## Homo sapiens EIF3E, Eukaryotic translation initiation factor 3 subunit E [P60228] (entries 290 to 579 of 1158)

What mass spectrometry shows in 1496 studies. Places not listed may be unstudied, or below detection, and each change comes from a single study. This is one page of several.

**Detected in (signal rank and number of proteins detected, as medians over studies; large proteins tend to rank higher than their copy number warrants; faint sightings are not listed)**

- peripheral blood AML blasts — no. 680 of 5500 (1 study)
- SCC13 cells — no. 610 of 4400 (1 study)
- PL45 cells — no. 460 of 2500 (1 study)
- NB4 cells — no. 650 of 4900 (2 studies, 540 to 760)
- LP-1 cells — no. 840 of 8100 (1 study)
- vertebra — no. 700 of 5700 (1 study)
- NB1 cells — no. 850 of 8300 (2 studies, 730 to 970)
- KARPAS-45 cells — no. 540 of 3400 (1 study)
- A549-hACE2 cells — no. 760 of 6700 (1 study)
- cerebral organoids — no. 680 of 5400 (9 studies, middle half 610 to 1100)
- pancreatic cancer cells — no. 740 of 6300 (3 studies, 640 to 1200)
- cancer-associated fibroblasts — no. 770 of 6700 (2 studies, 750 to 780)
- OCI-AML3 cells — no. 620 of 4300 (3 studies, 470 to 800)
- kidney endothelial cells — no. 860 of 8500 (1 study)
- BT-549 cells — no. 720 of 5900 (4 studies, 360 to 1400)
- acute myeloid leukemia cells — no. 620 of 4300 (1 study)
- pancreatic cancer cell lines — no. 560 of 3500 (1 study)
- H1688 cells — no. 440 of 2200 (1 study)
- C1R cells — no. 450 of 2200 (1 study)
- leukemic stem/progenitor cells — no. 830 of 7800 (1 study)
- T cells — no. 580 of 3700 (7 studies, 430 to 960)
- DKFZ-BT66 cells — no. 710 of 5700 (1 study)
- C-28/I2 cells — no. 580 of 3800 (1 study)
- RD cells — no. 830 of 7700 (2 studies, 700 to 960)
- pericytes (Homo sapiens with Human immunodeficiency virus 1 with Severe acute respiratory syndrome coronavirus 2) — no. 760 of 6500 (1 study)
- pelvis — no. 700 of 5400 (1 study)
- TT cells — no. 860 of 8100 (1 study)
- cultured breast cell line — no. 800 of 6900 (1 study)
- HPAF-II cells — no. 590 of 3800 (2 studies, 530 to 650)
- iPSC-derived myoblasts — no. 720 of 5700 (1 study)
- hepatic stellate cells — no. 770 of 6400 (1 study)
- Hep3B2.1-7 cells — no. 780 of 6600 (1 study)
- P12-ICHIKAWA cells — no. 550 of 3300 (1 study)
- lentoid bodies — no. 900 of 8700 (1 study)
- endothelial colony forming cells — no. 880 of 8300 (1 study)
- Panc 10.05 cells — no. 720 of 5500 (1 study)
- liver endothelial cells — no. 900 of 8400 (1 study)
- lung endothelial cells — no. 900 of 8500 (1 study)
- ME-1 cells — no. 740 of 5800 (1 study)
- SK-HEP-1 cells — no. 590 of 3600 (1 study)
- bone marrow reticulocytes — no. 410 of 1700 (1 study)
- UMRC-2 cells — no. 480 of 2400 (1 study)
- articular chondrocytes — no. 840 of 7200 (1 study)
- synovial fibroblasts — no. 550 of 3200 (2 studies, 250 to 850)
- K562 cells — no. 760 of 5900 (23 studies, middle half 510 to 1000)
- gastric tumor stroma — no. 390 of 1500 (1 study)
- 22Rv1 cells — no. 700 of 5100 (9 studies, middle half 620 to 830)
- BJ fibroblasts — no. 490 of 2500 (1 study)
- RPTEC/TERT1 cells — no. 570 of 3300 (2 studies, 510 to 640)
- blood outgrowth endothelial cells — no. 910 of 8300 (1 study)
- MRC-5 cells — no. 680 of 4700 (2 studies, 330 to 1000)
- ovarian tumor — no. 850 of 7300 (3 studies, 670 to 1300)
- NCI-H660 cells — no. 970 of 9500 (1 study)
- MOLT-4 cells — no. 740 of 5600 (2 studies, 670 to 820)
- RPMI-8226 cells — no. 790 of 6200 (2 studies, 670 to 910)
- PNT1A cells — no. 730 of 5300 (1 study)
- 786-O cells — no. 440 of 1900 (2 studies, 400 to 480)
- MO3.13 cells — no. 430 of 1800 (4 studies, 340 to 940)
- iPSC-derived neurons — no. 830 of 6800 (6 studies, 41 to 1500)
- cardiac endothelial cells — no. 930 of 8400 (1 study)
- induced neurons — no. 770 of 5900 (5 studies, 650 to 1000)
- MCF-7 cells — no. 690 of 4600 (33 studies, middle half 550 to 810)
- fibroblasts (Homo sapiens with Human betaherpesvirus 5) — no. 840 of 6900 (1 study)
- head and neck squamous cell carcinoma tumor — no. 970 of 9200 (1 study)
- AsPC-1 cells — no. 640 of 4000 (3 studies, 550 to 1100)
- HPAC cells — no. 500 of 2400 (3 studies, 490 to 520)
- SCC-25 cells — no. 580 of 3300 (1 study)
- neural progenitor cells — no. 640 of 4000 (6 studies, 340 to 960)
- MUTZ-3 cells — no. 660 of 4200 (1 study)
- SK-N-BE(2)-C cells — no. 700 of 4700 (1 study)
- MDA-MB-435 cells — no. 460 of 2000 (1 study)
- gastric cancer cell lines — no. 890 of 7500 (1 study)
- testis — no. 780 of 5700 (1 study)
- induced regulatory T cells — no. 610 of 3500 (1 study)
- internal thoracic artery endothelial cells — no. 570 of 3000 (1 study)
- A549 cells (Homo sapiens with Severe acute respiratory syndrome coronavirus 2) — no. 660 of 4100 (4 studies, 250 to 880)
- iPSC-derived cardiomyocyte differentiation culture — no. 690 of 4400 (1 study)
- mobilized peripheral blood CD34+ cells — no. 950 of 8300 (1 study)
- HUVEC — no. 830 of 6300 (6 studies, 460 to 930)
- hTERT-BJ-5ta fibroblasts — no. 500 of 2300 (1 study)
- SUP-T1 cells — no. 540 of 2700 (2 studies, 490 to 600)
- H441 cells — no. 910 of 7600 (3 studies, 900 to 1000)
- neural stem cell spheroids — no. 540 of 2600 (1 study)
- Caco-2 cells (Homo sapiens with Severe acute respiratory syndrome coronavirus 2) — no. 750 of 5100 (4 studies, 490 to 1300)
- LNCaP-abl cells — no. 460 of 1900 (1 study)
- colon goblet cells — no. 870 of 6800 (1 study)
- OVCAR-3 cells — no. 900 of 7300 (3 studies, 510 to 1000)
- ARPE-19 cells — no. 860 of 6600 (2 studies, 850 to 860)
- OMM2.5 cells — no. 610 of 3400 (1 study)
- Hs 578T cells — no. 800 of 5600 (2 studies, 540 to 1000)
- telencephalic organoids — no. 810 of 5900 (1 study)
- BEAS-2B cells — no. 530 of 2500 (3 studies, 420 to 1100)
- cortical organoids — no. 740 of 4800 (5 studies, 430 to 1600)
- CD4+ T cells — no. 770 of 5200 (4 studies, 510 to 1400)
- melanoma — no. 910 of 7300 (3 studies, 560 to 1100)
- skin dermal-epidermal junction — no. 320 of 920 (1 study)
- lung adenocarcinoma cells — no. 900 of 7100 (2 studies, 360 to 1400)
- ECRF24 cells — no. 610 of 3300 (1 study)
- HPDE cells — no. 540 of 2500 (1 study)
- SW1710 cells — no. 540 of 2500 (1 study)
- RERF-LC-KJ cells — no. 610 of 3300 (1 study)
- KM12 cells — no. 800 of 5500 (2 studies, 190 to 1400)
- BT-474 cells — no. 820 of 5800 (4 studies, 620 to 1100)
- kidney organoids — no. 670 of 3800 (2 studies, 210 to 1100)
- T24 cells — no. 720 of 4400 (4 studies, 430 to 1000)
- HepG2 cells — no. 830 of 5800 (21 studies, middle half 700 to 1100)
- patient-derived tumoroids — no. 880 of 6600 (1 study)
- H4 cells — no. 780 of 5100 (1 study)
- exocrine pancreas — no. 830 of 5800 (2 studies, 560 to 1100)
- N/TERT-1 keratinocytes — no. 900 of 6900 (1 study)
- UPMD2 cells — no. 610 of 3200 (1 study)
- MM.1S cells — no. 820 of 5600 (8 studies, middle half 710 to 900)
- pheochromocytoma cells — no. 660 of 3600 (1 study)
- RPE1 cells — no. 600 of 3000 (5 studies, 360 to 770)
- OV231 cells — no. 930 of 7200 (1 study)
- HSB-2 cells — no. 640 of 3300 (1 study)
- 2102Ep cells — no. 620 of 3200 (1 study)
- 92-1 cells — no. 600 of 2900 (1 study)
- Calu-3 cells — no. 950 of 7400 (2 studies, 640 to 1300)
- 1BR3-hTERT cells — no. 950 of 7400 (1 study)
- CD34+ hematopoietic stem/progenitor cells — no. 920 of 7000 (1 study)
- Capan-2 cells — no. 540 of 2400 (3 studies, 530 to 820)
- colon organoids — no. 640 of 3300 (3 studies, 590 to 1100)
- NCI-H838 cells — no. 620 of 3100 (1 study)
- mesenchymal stem cells — no. 770 of 4800 (4 studies, 440 to 1000)
- Huh7 cells (Homo sapiens with MERS coronavirus) — no. 920 of 6900 (1 study)
- MCF10A cells — no. 650 of 3400 (11 studies, middle half 430 to 870)
- HUVEC-CS cells — no. 850 of 5900 (1 study)
- T-ALL cells — no. 770 of 4800 (2 studies, 580 to 960)
- GSC456 glioblastoma stem cells — no. 930 of 7000 (1 study)
- THP-1 cells — no. 740 of 4400 (20 studies, middle half 490 to 960)
- HFFF2 cells — no. 920 of 6700 (1 study)
- bronchial epithelial cells — no. 680 of 3700 (3 studies, 650 to 810)
- aortic endothelial cells — no. 880 of 6100 (2 studies, 840 to 910)
- naive T cells — no. 830 of 5400 (1 study)
- double-positive cells — no. 860 of 5800 (1 study)
- bile duct — no. 770 of 4600 (1 study)
- pancreatic islets — no. 780 of 4700 (3 studies, 620 to 1200)
- CD4+CCR6+ T cells — no. 810 of 5000 (1 study)
- SU.86.86 cells — no. 1000 of 7900 (1 study)
- KM12L4a cells — no. 860 of 5600 (1 study)
- MKL-1 cells (Homo sapiens with Merkel cell polyomavirus) — no. 720 of 3900 (1 study)
- pericytes (Homo sapiens with Severe acute respiratory syndrome coronavirus 2) — no. 930 of 6500 (1 study)
- LNCaP cells — no. 810 of 5000 (8 studies, middle half 700 to 880)
- pancreas — no. 690 of 3600 (6 studies, 520 to 1300)
- chorionic villi — no. 320 of 770 (1 study)
- skin fibroblasts — no. 740 of 4100 (9 studies, middle half 520 to 940)
- stem cell-derived cerebral organoids — no. 860 of 5600 (1 study)
- HEK293A cells — no. 760 of 4400 (1 study)
- TIG-3 cells — no. 940 of 6700 (1 study)
- liver microtissues — no. 420 of 1300 (1 study)
- NCM460 cells — no. 420 of 1300 (1 study)
- thymus — no. 640 of 3100 (1 study)
- chronic lymphocytic leukemia cells — no. 720 of 3800 (3 studies, 590 to 760)
- VCaP cells — no. 920 of 6300 (2 studies, 640 to 1200)
- reticulocytes — no. 400 of 1200 (1 study)
- monocytes (Homo sapiens with Zika virus) — no. 620 of 2800 (1 study)
- NLF cells — no. 700 of 3600 (1 study)
- coronary artery smooth muscle cells — no. 700 of 3600 (2 studies, 700 to 710)
- 451Lu cells — no. 740 of 4000 (1 study)
- neurons — no. 890 of 5800 (1 study)
- HT-29 cells — no. 990 of 7100 (6 studies, 590 to 1300)
- WaGa cells (Homo sapiens with Merkel cell polyomavirus) — no. 760 of 4200 (1 study)
- Ishikawa cells — no. 860 of 5400 (2 studies, 840 to 890)
- MEG-01 cells — no. 1000 of 7300 (2 studies, 650 to 1400)
- H460 cells — no. 820 of 4800 (2 studies, 470 to 1200)
- NIH:OVCAR-3 cells — no. 830 of 4900 (1 study)
- BE(2)-C cells — no. 880 of 5400 (2 studies, 740 to 1000)
- MDA-MB-415 cells — no. 760 of 4000 (1 study)
- iPSC-derived retinal pigment epithelium — no. 1000 of 7600 (1 study)
- Huh-7 Lunet cells — no. 620 of 2700 (1 study)
- olfactory mucosa — no. 690 of 3300 (1 study)
- PANC-1 and stellate cell co-culture — no. 560 of 2200 (1 study)
- carotid atherosclerotic plaque — no. 800 of 4400 (1 study)
- prostate cancer cells — no. 1000 of 7100 (3 studies, 770 to 1400)
- valve interstitial cells — no. 1000 of 7600 (1 study)
- NCI-H929 cells — no. 1100 of 8500 (1 study)
- SW48 cells — no. 700 of 3400 (1 study)
- iPSC-derived endothelial cells — no. 990 of 6700 (1 study)
- HaCaT cells (Homo sapiens with Human alphaherpesvirus 1) — no. 920 of 5800 (1 study)
- MRC-5 cells (Homo sapiens with Simian adenovirus Y25 with Severe acute respiratory syndrome coronavirus 2) — no. 940 of 5900 (1 study)
- skull — no. 790 of 4200 (2 studies, 740 to 840)
- H1792 cells — no. 660 of 2900 (1 study)
- iPSC-derived neural cells — no. 1100 of 8300 (1 study)
- NCI-H292 cells — no. 550 of 2000 (1 study)
- luminal progenitor cells — no. 940 of 5800 (1 study)
- epidermis — no. 560 of 2100 (4 studies, 480 to 710)
- medulloblastoma — no. 1100 of 7700 (2 studies, 1000 to 1200)
- SCaBER cells — no. 910 of 5400 (1 study)
- skull bone marrow — no. 820 of 4300 (1 study)
- GAMG cells — no. 1000 of 7000 (2 studies, 670 to 1400)
- iPSC-derived astrocytes (Homo sapiens with JC polyomavirus) — no. 1100 of 7600 (1 study)
- CFPAC-1 cells — no. 590 of 2200 (2 studies, 470 to 700)
- MKN cells — no. 600 of 2200 (1 study)
- nasal epithelium ALI culture (Homo sapiens with Severe acute respiratory syndrome coronavirus 2) — no. 830 of 4300 (1 study)
- AGS cells — no. 920 of 5300 (3 studies, 560 to 1100)
- podocytes — no. 650 of 2700 (2 studies, 550 to 760)
- stem cell-derived cardiomyocyte aggregates — no. 800 of 4000 (1 study)
- HFE cells — no. 520 of 1700 (1 study)
- glioblastoma cells — no. 1000 of 6400 (5 studies, 530 to 1100)
- mature monocyte-derived dendritic cells — no. 780 of 3800 (1 study)
- KYSE-270 cells — no. 1200 of 8300 (1 study)
- iPSC-derived midbrain progenitor cells — no. 1000 of 6700 (1 study)
- AC16 cells (Homo sapiens with Severe acute respiratory syndrome coronavirus 2) — no. 850 of 4400 (1 study)
- glioblastoma stem cells — no. 690 of 2900 (2 studies, 600 to 790)
- iPSC-derived cardiomyocytes — no. 880 of 4600 (8 studies, middle half 760 to 930)
- mammary xenograft tumor (Homo sapiens with Mus musculus) — no. 1200 of 8100 (1 study)
- HD-MB03 cells — no. 850 of 4300 (2 studies, 710 to 990)
- THP-1 macrophages — no. 900 of 4800 (9 studies, middle half 730 to 1100)
- myoblasts — no. 670 of 2700 (2 studies, 600 to 750)
- Huh7 xenograft tumor (Homo sapiens with Mus musculus) — no. 860 of 4400 (1 study)
- iPSC-derived dopaminergic neurons — no. 1200 of 8800 (1 study)
- coronary artery endothelial cells — no. 820 of 3900 (4 studies, 530 to 2000)
- embryoid bodies — no. 1100 of 7200 (1 study)
- bone marrow stromal stem cells — no. 790 of 3700 (1 study)
- nasal epithelium ALI culture — no. 860 of 4300 (1 study)
- foreskin fibroblasts — no. 720 of 3000 (3 studies, 510 to 1000)
- SiHa cells (Homo sapiens with Human papillomavirus type 16) — no. 820 of 3900 (1 study)
- OVSAHO cells — no. 930 of 5000 (1 study)
- medulloblastoma tumor — no. 1200 of 8300 (1 study)
- umbilical vein endothelial cells — no. 850 of 4100 (6 studies, 520 to 940)
- HGEK-16 gingival keratinocytes (Homo sapiens with Aggregatibacter aphrophilus with Aggregatibacter actinomycetemcomitans) — no. 760 of 3300 (1 study)
- dermal fibroblasts — no. 970 of 5300 (10 studies, middle half 710 to 1100)
- KGN cells — no. 850 of 4100 (3 studies, 830 to 1200)
- Ewing sarcoma cells — no. 1100 of 7300 (1 study)
- dental pulp stem cells — no. 880 of 4400 (1 study)
- IGROV1 cells — no. 960 of 5200 (1 study)
- mature monocyte-derived dendritic cells (Homo sapiens with human herpesvirus 1) — no. 820 of 3800 (1 study)
- epithelial cells — no. 710 of 2900 (1 study)
- BPH1 cells — no. 530 of 1600 (1 study)
- PC-3 and PC-3M cells — no. 690 of 2600 (1 study)
- BT12 cells — no. 650 of 2400 (1 study)
- honeycomb cyst airway — no. 800 of 3500 (1 study)
- monocyte-derived mature dendritic cells (Homo sapiens with Human alphaherpesvirus 1) — no. 840 of 3900 (1 study)
- skin tumor — no. 1100 of 6500 (1 study)
- NBL-S cells — no. 840 of 3900 (1 study)
- Caki-1 cells — no. 640 of 2200 (3 studies, 440 to 690)
- astrocytes (Homo sapiens with Severe acute respiratory syndrome coronavirus 2) — no. 1000 of 5600 (1 study)
- astrocytes (Homo sapiens with Human immunodeficiency virus 1 with Severe acute respiratory syndrome coronavirus 2) — no. 1000 of 5600 (1 study)
- monocyte-derived mature dendritic cells — no. 850 of 3900 (1 study)
- bone marrow mesenchymal stromal cells — no. 950 of 4800 (2 studies, 830 to 1100)
- JJN-3 cells — no. 1300 of 8400 (1 study)
- RCC4 cells — no. 1100 of 6300 (1 study)
- mature monocyte-derived dendritic cells (Homo sapiens with human herpesvirus 2) — no. 860 of 3800 (1 study)
- breast tumor — no. 890 of 4100 (7 studies, 610 to 1900)
- iPSC-derived cortical neurons — no. 1000 of 5500 (2 studies, 880 to 1200)
- regulatory T cells — no. 770 of 3100 (1 study)
- NUGC cells — no. 660 of 2200 (1 study)
- LM3 cells — no. 1000 of 5300 (1 study)
- OMM2.3 cells — no. 800 of 3300 (1 study)
- myoblasts (Homo sapiens with Zika virus) — no. 800 of 3300 (1 study)
- lung — no. 890 of 4000 (8 studies, middle half 750 to 1100)
- peripheral blood leukocytes — no. 900 of 4100 (1 study)
- monocyte-derived mature dendritic cells (Homo sapiens with Human alphaherpesvirus 2) — no. 880 of 3900 (1 study)
- iPSC-derived astrocytes — no. 1200 of 6800 (4 studies, 880 to 2300)
- SK-MEL-239 cells — no. 970 of 4700 (1 study)
- granulosa cells — no. 890 of 4000 (4 studies, 780 to 1300)
- HFF cells infected with parasites (Toxoplasma gondii with Homo sapiens) — no. 900 of 4000 (1 study)
- VL-17A cells — no. 1100 of 6100 (1 study)
- Huh7 cells (Homo sapiens with Severe acute respiratory syndrome coronavirus 2) — no. 1100 of 5900 (2 studies, 1000 to 1200)
- PeTa cells — no. 860 of 3700 (1 study)
- thoracic aorta — no. 1200 of 6800 (1 study)
- colorectal tumor — no. 900 of 4000 (5 studies, 690 to 1700)
- adipose-derived stem cells — no. 790 of 3100 (1 study)
- colorectal adenoma — no. 1000 of 5200 (2 studies, 1000 to 1100)
- astrocytes — no. 900 of 4000 (3 studies, 870 to 1300)
- peripheral blood mononuclear cells — no. 1100 of 5900 (5 studies, 420 to 1500)
- NT2 cells — no. 1100 of 6100 (2 studies, 820 to 1400)
- CD3+ T cells — no. 800 of 3100 (1 study)
- bone marrow mesenchymal progenitor cells — no. 840 of 3500 (1 study)
- HFE145 cells — no. 700 of 2400 (1 study)
- intestine — no. 730 of 2600 (1 study)
- THP-1 cells (Homo sapiens with Mycobacterium marinum) — no. 800 of 3100 (1 study)
- CaOV3 cells — no. 1000 of 5000 (1 study)
- pancreatic tumor epithelium — no. 810 of 3200 (1 study)
- ReN-derived astrocytes — no. 700 of 2300 (1 study)
- SNU-387 cells — no. 1200 of 6300 (2 studies, 840 to 1500)
- C-33 A cells — no. 540 of 1400 (1 study)
- conventional CD4+ T cells — no. 800 of 3000 (1 study)
- adipocytes — no. 900 of 3700 (2 studies, 660 to 1100)
- ovary — no. 880 of 3600 (2 studies, 630 to 1100)
- jejunal mucosa — no. 1200 of 6400 (1 study)
- bone marrow plasma cells — no. 1000 of 4900 (2 studies, 1000 to 1100)
- neuroblastoma cells — no. 770 of 2700 (2 studies, 760 to 780)
- HGEK-16 gingival keratinocytes (Homo sapiens with Aggregatibacter actinomycetemcomitans) — no. 850 of 3300 (1 study)
- Purkinje cells — no. 860 of 3400 (1 study)
- anterior lens capsule — no. 1100 of 5500 (1 study)
- pancreatic neuroendocrine neoplasm — no. 1200 of 7000 (1 study)
- naive B cells — no. 850 of 3300 (2 studies, 790 to 920)
- iris — no. 780 of 2800 (1 study)